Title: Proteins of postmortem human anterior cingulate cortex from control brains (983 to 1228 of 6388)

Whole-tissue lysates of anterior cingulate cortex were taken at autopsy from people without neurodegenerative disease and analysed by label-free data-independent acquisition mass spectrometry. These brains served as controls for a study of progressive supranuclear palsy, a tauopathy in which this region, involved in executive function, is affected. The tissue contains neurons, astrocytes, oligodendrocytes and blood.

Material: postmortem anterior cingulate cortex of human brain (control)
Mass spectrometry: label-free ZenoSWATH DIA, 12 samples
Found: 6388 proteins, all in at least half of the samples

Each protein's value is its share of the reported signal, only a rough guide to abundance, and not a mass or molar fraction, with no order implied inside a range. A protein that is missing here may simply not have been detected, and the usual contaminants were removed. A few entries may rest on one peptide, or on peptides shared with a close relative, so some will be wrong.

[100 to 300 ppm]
A2M, Alpha-2-macroglobulin
AAK1, AP2-associated protein kinase 1
ACOT1, Acyl-coenzyme A thioesterase 1
ACSL6, Long-chain-fatty-acid--CoA ligase 6
ACTBL2, Beta-actin-like protein 2
ACTR3B, Actin-related protein 3B
AGAP3, Arf-GAP with GTPase, ANK repeat and PH domain-containing protein 3
AHNAK2, Protein AHNAK2
AIFM1, Apoptosis-inducing factor 1, mitochondrial
AKR1C3, Aldo-keto reductase family 1 member C3
ALDH1A1, Aldehyde dehydrogenase 1A1
ANXA11, Annexin A11
AP1M1, AP-1 complex subunit mu-1
APEH, Acylamino-acid-releasing enzyme
APOA1, Apolipoprotein A-I
AQP1, Aquaporin-1
ARHGEF2, Rho guanine nucleotide exchange factor 2
ARHGEF7, Rho guanine nucleotide exchange factor 7
ATAD3A, ATPase family AAA domain-containing protein 3A
ATCAY, Caytaxin
ATP2B3, Plasma membrane calcium-transporting ATPase 3
ATP8A2, Phospholipid-transporting ATPase IB
ATPAF1, ATP synthase mitochondrial F1 complex assembly factor 1
BRAF, Serine/threonine-protein kinase B-raf
C3, Complement C3
CAB39, Calcium-binding protein 39
CAB39L, Calcium-binding protein 39-like
CAPN2, Calpain-2 catalytic subunit
CCDC6, Coiled-coil domain-containing protein 6
CHMP6, Charged multivesicular body protein 6
CLIC4, Chloride intracellular channel protein 4
CMBL, Carboxymethylenebutenolidase homolog
COL18A1, Collagen alpha-1(XVIII) chain
COL4A1, Collagen alpha-1(IV) chain
COL6A3, Collagen alpha-3(VI) chain
COPS2, COP9 signalosome complex subunit 2
COPS6, COP9 signalosome complex subunit 6
CORO1C, Coronin-1C
COX7C, Cytochrome c oxidase subunit 7C, mitochondrial
CPE, Carboxypeptidase E
CREBZF, CREB/ATF bZIP transcription factor
CSE1L, Exportin-2
CSNK2A1, Casein kinase II subunit alpha
CST3, Cystatin-C
CYB5R1, NADH-cytochrome b5 reductase 1
CYRIB, CYFIP-related Rac1 interactor B
DBT, Lipoamide acyltransferase component of branched-chain alpha-keto acid dehydrogenase complex, mitochondrial
DCTN3, Dynactin subunit 3
DDAH2, Putative hydrolase DDAH2
DDB1, DNA damage-binding protein 1
DDX1, ATP-dependent RNA helicase DDX1
DDX17, Probable ATP-dependent RNA helicase DDX17
DIP2C, Disco-interacting protein 2 homolog C
DIRAS2, GTP-binding protein Di-Ras2
DMAC2L, ATP synthase subunit s, mitochondrial
DNAJA2, DnaJ homolog subfamily A member 2
DNAJC11, DnaJ homolog subfamily C member 11
DNPEP, Aspartyl aminopeptidase
DYNC1I2, Cytoplasmic dynein 1 intermediate chain 2
DYNC1LI1, Cytoplasmic dynein 1 light intermediate chain 1
EEF1D, Elongation factor 1-delta
EIF5, Eukaryotic translation initiation factor 5
ERP29, Endoplasmic reticulum resident protein 29
FBL, rRNA 2'-O-methyltransferase fibrillarin
FBLN1, Fibulin-1
FBXO22, F-box only protein 22
FGF12, Fibroblast growth factor 12
FN3K, Fructosamine-3-kinase
FSD1, Fibronectin type III and SPRY domain-containing protein 1
FUS, RNA-binding protein FUS
FXYD1, Phospholemman
FXYD7, FXYD domain-containing ion transport regulator 7
G6PD, Glucose-6-phosphate 1-dehydrogenase
GABRG2, Gamma-aminobutyric acid receptor subunit gamma-2
GGCT, Gamma-glutamylcyclotransferase
GNA11, Guanine nucleotide-binding protein subunit alpha-11
GNB5, Guanine nucleotide-binding protein subunit beta-5
GPD1, Glycerol-3-phosphate dehydrogenase [NAD(+)], cytoplasmic
GPRIN1, G protein-regulated inducer of neurite outgrowth 1
GPS1, COP9 signalosome complex subunit 1
GRM3, Metabotropic glutamate receptor 3
GSTM1, Glutathione S-transferase Mu 1
GSTT2/GSTT2B, Glutathione S-transferase theta-2
GUCY1B1, Guanylate cyclase soluble subunit beta-1
GYG1, Glycogenin-1
HARS1, Histidine--tRNA ligase, cytoplasmic
HEBP1, Heme-binding protein 1
HMGCS1, Hydroxymethylglutaryl-CoA synthase, cytoplasmic
HNRNPH1, Heterogeneous nuclear ribonucleoprotein H
HNRNPM, Heterogeneous nuclear ribonucleoprotein M
HOMER1, Homer protein homolog 1
HSD17B12, Very-long-chain 3-oxoacyl-CoA reductase
HSD17B4, Peroxisomal multifunctional enzyme type 2
HSPG2, Basement membrane-specific heparan sulfate proteoglycan core protein
HYOU1, Hypoxia up-regulated protein 1
IAH1, Isoamyl acetate-hydrolyzing esterase 1 homolog
IDH1, Isocitrate dehydrogenase [NADP] cytoplasmic
ILF3, Interleukin enhancer-binding factor 3
IPO5, Importin-5
IST1, IST1 homolog
IVD, Isovaleryl-CoA dehydrogenase, mitochondrial
KCNA2, Potassium voltage-gated channel subfamily A member 2
KIF2A, Kinesin-like protein KIF2A
KRAS, GTPase KRas
KTN1, Kinectin
LAMP1, Lysosome-associated membrane glycoprotein 1
LANCL2, LanC-like protein 2
LAP3, Cytosol aminopeptidase
LGALS3, Galectin-3
LMAN2, Vesicular integral-membrane protein VIP36
LRRC57, Leucine-rich repeat-containing protein 57
LSM8, U6 snRNA-associated Sm-like protein LSm8
LY6E, Lymphocyte antigen 6E
MARCKS, Myristoylated alanine-rich C-kinase substrate
MAT2A, S-adenosylmethionine synthase isoform type-2
MCTS1, Malignant T-cell-amplified sequence 1
MGLL, Monoglyceride lipase
MGST3, Glutathione S-transferase 3, mitochondrial
MLC1, Membrane protein MLC1
MMUT, Methylmalonyl-CoA mutase, mitochondrial
MPI, Mannose-6-phosphate isomerase
MT-ATP8, ATP synthase F(0) complex subunit 8
MVP, Major vault protein
NAA15, N-alpha-acetyltransferase 15, NatA auxiliary subunit
NAMPT, Nicotinamide phosphoribosyltransferase
NARS1, Asparagine--tRNA ligase, cytoplasmic
NDRG1, Protein NDRG1
NDUFA11, NADH dehydrogenase [ubiquinone] 1 alpha subcomplex subunit 11
NDUFA5, NADH dehydrogenase [ubiquinone] 1 alpha subcomplex subunit 5
NDUFB5, NADH dehydrogenase [ubiquinone] 1 beta subcomplex subunit 5, mitochondrial
NDUFB6, NADH dehydrogenase [ubiquinone] 1 beta subcomplex subunit 6
NDUFB8, NADH dehydrogenase [ubiquinone] 1 beta subcomplex subunit 8, mitochondrial
NECAB2, N-terminal EF-hand calcium-binding protein 2
NIPSNAP3A, Protein NipSnap homolog 3A
NONO, Non-POU domain-containing octamer-binding protein
NQO2, Ribosyldihydronicotinamide dehydrogenase [quinone]
NSFL1C, NSFL1 cofactor p47
NT5DC3, 5'-nucleotidase domain-containing protein 3
NUDC, Nuclear migration protein nudC
NUMA1, Nuclear mitotic apparatus protein 1
OAT, Ornithine aminotransferase, mitochondrial
OCIAD1, OCIA domain-containing protein 1
OGA, Protein O-GlcNAcase
OGT, UDP-N-acetylglucosamine--peptide N-acetylglucosaminyltransferase 110 kDa subunit
PABPC1, Polyadenylate-binding protein 1
PACS1, Phosphofurin acidic cluster sorting protein 1
PALS2, Protein PALS2
PCCA, Propionyl-CoA carboxylase alpha chain, mitochondrial
PCDH1, Protocadherin-1
PCYT2, Ethanolamine-phosphate cytidylyltransferase
PDCD6, Programmed cell death protein 6
PDK3, [Pyruvate dehydrogenase (acetyl-transferring)] kinase isozyme 3, mitochondrial
PEPD, Xaa-Pro dipeptidase
PGK2, Phosphoglycerate kinase 2
PGP, Glycerol-3-phosphate phosphatase
PIP4K2A, Phosphatidylinositol 5-phosphate 4-kinase type-2 alpha
PITHD1, PITH domain-containing protein 1
PITPNA, Phosphatidylinositol transfer protein alpha isoform
PLPBP, Pyridoxal phosphate homeostasis protein
PLS3, Plastin-3
PMVK, Phosphomevalonate kinase
PNPO, Pyridoxine-5'-phosphate oxidase
PPA1, Inorganic pyrophosphatase
PPFIA3, Liprin-alpha-3
PPP1CB, Serine/threonine-protein phosphatase PP1-beta catalytic subunit
PPP1CC, Serine/threonine-protein phosphatase PP1-gamma catalytic subunit
PPP1R9B, Neurabin-2
PRKCE, Protein kinase C epsilon type
PRKCI, Protein kinase C iota type
PRKDC, DNA-dependent protein kinase catalytic subunit
PSMA5, Proteasome subunit alpha type-5
PSMA6, Proteasome subunit alpha type-6
PSMB2, Proteasome subunit beta type-2
PSMB3, Proteasome subunit beta type-3
PSMB7, Proteasome subunit beta type-7
PSMC2, 26S proteasome regulatory subunit 7
PSMD13, 26S proteasome non-ATPase regulatory subunit 13
PSMD8, 26S proteasome non-ATPase regulatory subunit 8
PTGR1, Prostaglandin reductase 1
PTGR2, Prostaglandin reductase 2
PTK2B, Protein-tyrosine kinase 2-beta
PTPRD, Receptor-type tyrosine-protein phosphatase delta
RAB11FIP5, Rab11 family-interacting protein 5
RAB3B, Ras-related protein Rab-3B
RABGGTA, Geranylgeranyl transferase type-2 subunit alpha
RABL6, Rab-like protein 6
RAP1GAP, Rap1 GTPase-activating protein 1
RDX, Radixin
RGS7, Regulator of G-protein signaling 7
RHOT1, Mitochondrial Rho GTPase 1
ROGDI, Protein rogdi homolog
RPL11, Large ribosomal subunit protein uL5
RPL12, Large ribosomal subunit protein uL11
RPL13A, Large ribosomal subunit protein uL13
RPL22, Large ribosomal subunit protein eL22
RPL27A, Large ribosomal subunit protein uL15
RPL28, Large ribosomal subunit protein eL28
RPS16, Small ribosomal subunit protein uS9
RPS18, Small ribosomal subunit protein uS13
RPS7, Small ribosomal subunit protein eS7
RTCB, RNA-splicing ligase RtcB homolog
RYR2, Ryanodine receptor 2
SAE1, SUMO-activating enzyme subunit 1
SAR1A, Small COPII coat GTPase SAR1A
SCAMP1, Secretory carrier-associated membrane protein 1
SCN2A, Sodium channel protein type 2 subunit alpha
SCN3B, Sodium channel regulatory subunit beta-3
SEC22B, Vesicle-trafficking protein SEC22b
SFXN5, Sideroflexin-5
SGIP1, SH3-containing GRB2-like protein 3-interacting protein 1
SGTB, Small glutamine-rich tetratricopeptide repeat-containing protein beta
SH3BGRL2, SH3 domain-binding glutamic acid-rich-like protein 2
SHTN1, Shootin-1
SKIC3, Superkiller complex protein 3
SLC14A1, Urea transporter 1
SLC2A1, Solute carrier family 2, facilitated glucose transporter member 1
SLC30A3, Probable proton-coupled zinc antiporter SLC30A3
SLC32A1, Vesicular inhibitory amino acid transporter
SMAP1, Stromal membrane-associated protein 1
SNX2, Sorting nexin-2
SNX3, Sorting nexin-3
STOML3, Stomatin-like protein 3
SULT4A1, Sulfotransferase 4A1
SYT7, Synaptotagmin-7
TAGLN, Transgelin
TECPR1, Tectonin beta-propeller repeat-containing protein 1
TERF2, Telomeric repeat-binding factor 2
TFG, Protein TFG
TIMP3, Metalloproteinase inhibitor 3
TIPRL, TIP41-like protein
TMEM109, Voltage-gated monoatomic cation channel TMEM109
TMEM126A, Transmembrane protein 126A
TPM1, Tropomyosin alpha-1 chain
TPPP3, Tubulin polymerization-promoting protein family member 3
TWF2, Twinfilin-2
TXNRD1, Thioredoxin reductase 1, cytoplasmic
UBE2K, Ubiquitin-conjugating enzyme E2 K
UBQLN2, Ubiquilin-2
UFM1, Ubiquitin-fold modifier 1
UQCR10, Cytochrome b-c1 complex subunit 9
VPS26A, Vacuolar protein sorting-associated protein 26A
VPS4A, Vacuolar protein sorting-associated protein 4A
WARS1, Tryptophan--tRNA ligase, cytoplasmic
WASF1, Actin-binding protein WASF1
XRCC6, X-ray repair cross-complementing protein 6
YARS1, Tyrosine--tRNA ligase, cytoplasmic